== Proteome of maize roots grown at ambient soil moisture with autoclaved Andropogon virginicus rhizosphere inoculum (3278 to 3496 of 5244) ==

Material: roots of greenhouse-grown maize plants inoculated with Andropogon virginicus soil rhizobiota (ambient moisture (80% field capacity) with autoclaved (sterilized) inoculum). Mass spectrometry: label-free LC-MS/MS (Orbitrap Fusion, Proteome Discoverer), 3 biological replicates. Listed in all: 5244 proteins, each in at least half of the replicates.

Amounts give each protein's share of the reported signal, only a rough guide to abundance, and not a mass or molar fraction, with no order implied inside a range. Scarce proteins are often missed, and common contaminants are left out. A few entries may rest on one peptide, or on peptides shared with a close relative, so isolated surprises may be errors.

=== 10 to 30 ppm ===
* A0A1L6C7D8 submitted name: Cytochrome P450 monooxygenase CYP92A1
* A0A317YIM0 submitted name: 40S ribosomal protein S2-4
* A0A3L6DCT1 submitted name: Plant UBX domain-containing protein 10
* A0A3L6DLW2 5'-nucleotidase
* A0A3L6E4F3 submitted name: Transcription initiation factor IIB
* A0A3L6E8V2 submitted name: Oxygen-evolving enhancer protein 1, chloroplastic
* A0A3L6EIV8 submitted name: NAP1-related protein 2
* A0A3L6EM03 submitted name: Glycerol-3-phosphate 2-O-acyltransferase 6
* A0A3L6EYV2 submitted name: Uncharacterized protein
* A0A3L6FME3 submitted name: Jasmonate-induced protein
* AATP1_1 submitted name: AAA-ATPase ASD, mitochondrial
* AKHSDH2_1 Aspartokinase
* algC_1 submitted name: Phosphomannomutase/phosphoglucomutase
* At1g67325_0 submitted name: RanBP2-type zinc finger protein
* At4g16580_0 Protein phosphatase
* At4g33760 submitted name: Aspartate--tRNA ligase, chloroplastic/mitochondrial
* At5g56730 submitted name: Zinc protease PQQL-like
* atp6 ATP synthase subunit a
* atp9 ATP synthase subunit 9, mitochondrial
* B4FEE6 5'-nucleotidase domain-containing protein 4
* B4FFN2 submitted name: Flavonol synthase/flavanone 3-hydroxylase
* B4FWN7 Lectin-like protein
* B4G0F3 Probable bifunctional methylthioribulose-1-phosphate dehydratase/enolase-phosphatase E1
* B6SLG2 submitted name: Bowman-Birk type wound-induced proteinase inhibitor WIP1
* B6SU38 O-phosphoserine phosphohydrolase
* B6SYW9 submitted name: 60S ribosomal protein L21
* B6T3Q7 AB hydrolase-1 domain-containing protein
* B6T443 submitted name: THUMP domain containing protein
* B6TC77 Uncharacterized protein
* B6TE59 submitted name: Hydrolase, NUDIX family protein
* B6TEH8 Glycosyltransferase
* B6TL03 submitted name: Glucan endo-1,3-beta-glucosidase 4
* B6TL18 Ribosomal protein S24e family protein
* B6TLN6 submitted name: tRNA pseudouridine synthase family protein
* B6TMM8 Mitogen-activated protein kinase
* B6TRN4 submitted name: VAMP protein SEC22
* B6TVP5 submitted name: VAMP-like protein YKT62
* B6TWG2 submitted name: Plastid-lipid associated protein 3
* B6TZB7 submitted name: Arsenical pump-driving ATPase
* B6U2I9 submitted name: Esterase PIR7B
* B6U3X6 Protein YIP
* B6U5N9 Sm protein F
* B6UH23 submitted name: B12D protein
* B7ZZK8 BAG family molecular chaperone regulator 4
* B8A190 DYW_deaminase domain-containing protein
* BACOVA_02659_5 submitted name: Beta-glucosidase BoGH3B
* BGLU22 submitted name: Beta-glucosidase 22
* C0HE53 Cytokinin riboside 5'-monophosphate phosphoribohydrolase
* C0PG27 DUF3437 domain-containing protein
* C0PK67 CS domain-containing protein
* C0PMM5 Matrin-type domain-containing protein
* C0PNS2 Lipase_GDSL domain-containing protein
* CML13 submitted name: Putative calcium-binding protein CML13
* Cog5 Conserved oligomeric Golgi complex subunit 5
* CYP71C2_4 submitted name: Indolin-2-one monooxygenase
* eif2b1 eIF-2B GDP-GTP exchange factor subunit alpha
* ENT1 submitted name: Equilibrative nucleotide transporter 1
* FtsH2A submitted name: Filamentation temperature-sensitive H 2A
* gyaR submitted name: Glyoxylate reductase
* HAK4 Potassium transporter
* Hscb submitted name: Iron-sulfur cluster co-chaperone protein HscB, mitochondrial
* HSR201_1 submitted name: Benzyl alcohol O-benzoyltransferase
* ICR4_0 submitted name: Interactor of constitutive active ROPs 4
* ITPK1 Inositol-tetrakisphosphate 1-kinase 1
* KEA1_0 submitted name: K(+) efflux antiporter 1, chloroplastic
* KLCR1_1 submitted name: Protein KINESIN LIGHT CHAIN-RELATED 1
* LOC100191376 submitted name: COP9 signalosome complex subunit 7
* LOC100191757 Aminotran_5 domain-containing protein
* LOC100191804 EF-hand domain-containing protein
* LOC100192006 submitted name: RNA-binding (RRM/RBD/RNP motifs) family protein
* LOC100192110 submitted name: Ribonuclease 1
* LOC100192485 Fumarylacetoacetase
* LOC100192732 submitted name: Retrotransposon protein Ty1-copia subclass
* LOC100193106 Small nuclear ribonucleoprotein Sm D2
* LOC100193378 submitted name: Putative mitochondrial import inner membrane translocase subunit TIM21
* LOC100193760 submitted name: Pyridoxamine 5'-phosphate oxidase family protein
* LOC100193783 mRNA cap-binding protein
* LOC100194302 Altered inheritance of mitochondria protein 24, mitochondrial
* LOC100216777 submitted name: ATPase E1
* LOC100216896 40S ribosomal protein S14
* LOC100217126 submitted name: Transmembrane emp24 domain-containing protein 10
* LOC100272292 Ubiquinone biosynthesis O-methyltransferase, mitochondrial
* LOC100272651 submitted name: Topoisomerase II-associated protein PAT1
* LOC100272744 Ribose-phosphate diphosphokinase
* LOC100272987 Protein GPR107
* LOC100273672 Golgin candidate 6
* LOC100274327 FCP1 homology domain-containing protein
* LOC100275748 Uncharacterized protein
* LOC100276531 submitted name: Glutamate-oxaloacetate transaminase4
* LOC100277914 SLH domain-containing protein
* LOC100279222 submitted name: Spermine synthase
* LOC100279996 submitted name: Beta-D-xylosidase 4
* LOC100280241 submitted name: Putative serine/threonine-protein kinase
* LOC100280392 Electron transfer flavoprotein-ubiquinone oxidoreductase
* LOC100281411 submitted name: Glycosyltransferase
* LOC100282310 submitted name: Ras-related protein RGP2
* LOC100282900 submitted name: Ras-related protein RABF1
* LOC100283087 submitted name: Peptidase C15 pyroglutamyl peptidase I-like
* LOC100283879 submitted name: SEC13 protein isoform 1
* LOC100283989 submitted name: Stem-specific protein TSJT1
* LOC100284109 Ribosome-recycling factor, chloroplastic
* LOC100284115 submitted name: Tyrosine-sulfated glycopeptide receptor 1
* LOC100284355 submitted name: Zinc finger C-x8-C-x5-C-x3-H type family protein
* LOC100284904 Beta-amylase
* LOC100285227 submitted name: IBR5
* LOC100285420 Polyadenylate-binding protein
* LOC100285915 submitted name: Fb14
* LOC100286386 Mitogen-activated protein kinase
* LOC100304331 Uncharacterized protein
* LOC100382091 submitted name: Polyadenylate-binding protein RBP45C
* LOC100382522 submitted name: Serine/threonine-protein kinase STY46
* LOC100384150 submitted name: ARM repeat superfamily protein
* LOC100501056 Uncharacterized protein
* LOC100501351 submitted name: Cytochrome c
* LOC100501891 Exocyst subunit Exo70 family protein
* LOC103627657 submitted name: Fimbrin-1
* LOC103631778 submitted name: Alanine--glyoxylate aminotransferase 2 homolog 1 mitochondrial
* LOC103632239 submitted name: CO(2)-response secreted protease
* LOC103632883 submitted name: Cupredoxin superfamily protein
* LOC103636439 submitted name: Putative patellin family protein
* LOC103640660 Calcium-transporting ATPase
* LOC103643202 7,8-dihydroneopterin aldolase
* LOC103648159 submitted name: Spermidine hydroxycinnamoyl transferase
* LOC103651012 submitted name: Mannose-1-phosphate guanylyltransferase 1
* LOC103654486 submitted name: SWIB complex BAF60b domain-containing protein
* LOC541769 DUF7798 domain-containing protein
* LOC542225 submitted name: Calcium dependent protein kinase13
* LOC542379 4-hydroxy-tetrahydrodipicolinate synthase
* LOC606463 submitted name: Stachyose synthase
* MBD11 submitted name: Methyl-CpG-binding domain-containing protein 11
* MIRO1_1 Mitochondrial Rho GTPase
* MMT1 Methionine S-methyltransferase
* naa50 submitted name: N-alpha-acetyltransferase 50
* nep1_19 submitted name: Aspartic proteinase nepenthesin-1
* NUP50A_1 submitted name: Nuclear pore complex protein NUP50A
* Os06g0652400 GDP-L-fucose synthase
* pldZ submitted name: Phospholipase D Z
* PNAA_1 submitted name: Peptide-N4-(N-acetyl-beta-glucosaminyl)asparagine amidase A
* PNAA_3 submitted name: Peptide-N4-(N-acetyl-beta-glucosaminyl)asparagine amidase A
* ria1 submitted name: Ribosome assembly protein 1
* RIXI_1 submitted name: Xylanase inhibitor protein 1
* RPL27C_1 60S ribosomal protein L27
* RPL7D_5 submitted name: 60S ribosomal protein L7-4
* SALT_4 Dirigent protein
* SCPL51_2 Carboxypeptidase
* SPATA20 submitted name: Spermatogenesis-associated protein 20
* STA1_1 submitted name: Protein STABILIZED1
* STY17_0 submitted name: Serine/threonine-protein kinase STY17
* TCEA1_2 submitted name: Tuliposide A-converting enzyme 1, chloroplastic
* Tom1l2_7 submitted name: TOM1-like protein 2
* TOM2A_2 submitted name: Tobamovirus multiplication protein 2A
* TPS5 Trehalose-phosphatase
* UBC5A_1 submitted name: Ubiquitin-conjugating enzyme E2 5A
* UMPS OMPdecase
* VPS9A_3 submitted name: Vacuolar protein sorting-associated protein 9A
* ZEAMMB73_Zm00001d001834 Uncharacterized protein
* ZEAMMB73_Zm00001d003087 submitted name: CLIP-associated protein
* ZEAMMB73_Zm00001d003430 Tyrosine--tRNA ligase
* ZEAMMB73_Zm00001d005157 Glutamine-dependent NAD(+) synthetase
* ZEAMMB73_Zm00001d005179 submitted name: THO complex subunit 4B
* ZEAMMB73_Zm00001d005351 Arogenate dehydratase
* ZEAMMB73_Zm00001d005828 submitted name: Thiol protease aleurain
* ZEAMMB73_Zm00001d005831 submitted name: Phospholipid:diacylglycerol acyltransferase 1
* ZEAMMB73_Zm00001d006030 submitted name: ENT domain containing protein
* ZEAMMB73_Zm00001d006365 submitted name: Putative aldo-keto reductase 4
* ZEAMMB73_Zm00001d007067 submitted name: Transmembrane protein 115
* ZEAMMB73_Zm00001d007133 submitted name: Histone-arginine methyltransferase CARM1
* ZEAMMB73_Zm00001d011517 submitted name: Putative DUF1296 domain containing family protein
* ZEAMMB73_Zm00001d012007 submitted name: CBS domain-containing protein CBSCBSPB1
* ZEAMMB73_Zm00001d013156 submitted name: NADH-ubiquinone oxidoreductase 23 kDa subunit
* ZEAMMB73_Zm00001d014966 submitted name: Pentatricopeptide repeat-containing protein
* ZEAMMB73_Zm00001d015375 submitted name: 60S ribosomal protein L27a-2
* ZEAMMB73_Zm00001d016285 submitted name: Protein kinase family protein with leucine-rich repeat domain
* ZEAMMB73_Zm00001d017832 Trafficking protein particle complex subunit 11
* ZEAMMB73_Zm00001d021587 submitted name: Protein FLX-like 1
* ZEAMMB73_Zm00001d022510 Amylomaltase
* ZEAMMB73_Zm00001d023640 Ubiquitinyl hydrolase 1
* ZEAMMB73_Zm00001d025170 Acyl-[acyl-carrier-protein] desaturase
* ZEAMMB73_Zm00001d025517 submitted name: Small nuclear ribonucleoprotein LSM1
* ZEAMMB73_Zm00001d027309 submitted name: Phosphoglucan phosphatase DSP4 chloroplastic
* ZEAMMB73_Zm00001d027514 submitted name: Ubiquitin domain-containing protein DSK2b
* ZEAMMB73_Zm00001d028279 Conserved oligomeric Golgi complex subunit 6
* ZEAMMB73_Zm00001d028597 tRNA (guanine(26)-N(2))-dimethyltransferase
* ZEAMMB73_Zm00001d030159 submitted name: Protein NRT1/ PTR FAMILY 8.3
* ZEAMMB73_Zm00001d031447 submitted name: ABC transporter C family member 10
* ZEAMMB73_Zm00001d032166 submitted name: Protein ENHANCED DISEASE RESISTANCE 2-like
* ZEAMMB73_Zm00001d033632 submitted name: ARM repeat superfamily protein
* ZEAMMB73_Zm00001d034108 submitted name: ZPR1 zinc-finger domain protein
* ZEAMMB73_Zm00001d034427 submitted name: Systemin receptor SR160
* ZEAMMB73_Zm00001d036086 Phosphopyruvate hydratase
* ZEAMMB73_Zm00001d036247 Trafficking protein particle complex subunit
* ZEAMMB73_Zm00001d038151 Peptidase A1 domain-containing protein
* ZEAMMB73_Zm00001d039138 submitted name: GBF-interacting protein 1
* ZEAMMB73_Zm00001d039146 Carboxypeptidase
* ZEAMMB73_Zm00001d039821 Histone H2B
* ZEAMMB73_Zm00001d040357 submitted name: Pre-mRNA-splicing factor SPF27-like protein
* ZEAMMB73_Zm00001d041693 submitted name: Golgin candidate 6
* ZEAMMB73_Zm00001d042180 submitted name: VAP27-2
* ZEAMMB73_Zm00001d044740 DUF7895 domain-containing protein
* ZEAMMB73_Zm00001d046568 submitted name: Knotted related homeobox2
* ZEAMMB73_Zm00001d049018 submitted name: Trypsin family protein with PDZ domain
* ZEAMMB73_Zm00001d049325 submitted name: Iron-sulfur assembly protein IscA-like 2 mitochondrial
* ZEAMMB73_Zm00001d050353 submitted name: Myrosinase
* ZEAMMB73_Zm00001d052756 submitted name: Putative vesicle-associated membrane protein family protein
* Zm00014a_000482 Phosphoacetylglucosamine mutase
* Zm00014a_001146 4-(cytidine-5'-diphospho)-2-C-methyl-D-erythritol kinase
* Zm00014a_001338 Ketose-bisphosphate aldolase class-II family protein
* Zm00014a_002721 Uncharacterized protein
* Zm00014a_005068 submitted name: Aspartic proteinase
* Zm00014a_009234 Non-reducing end alpha-L-arabinofuranosidase
* Zm00014a_011608 submitted name: DEAD-box ATP-dependent RNA helicase 25
* Zm00014a_014107 submitted name: Usher syndrome type-1G protein
* Zm00014a_017413 submitted name: Gamma-glutamyltranspeptidase 3
* Zm00014a_017419 submitted name: Triosephosphate isomerase, cytosolic
* Zm00014a_024925 DEK_C domain-containing protein
* Zm00014a_032078 Autophagy-related protein 101
* Zm00014a_034578 submitted name: Gamma carbonic anhydrase 1, mitochondrial
* Zm00014a_035889 Uncharacterized protein
* Zm00014a_037632 submitted name: Endoplasmic reticulum-Golgi intermediate compartment protein 3